# Complexin-1 (CPLX1) in Sus scrofa

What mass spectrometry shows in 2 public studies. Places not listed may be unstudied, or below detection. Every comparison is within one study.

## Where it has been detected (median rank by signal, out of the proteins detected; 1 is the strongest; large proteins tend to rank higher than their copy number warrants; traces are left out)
• cerebral cortex: #910 of 4600 (1 study)
• caudate nucleus: #1800 of 5100 (1 study)
• longissimus dorsi muscle: #2500 of 5100 (1 study)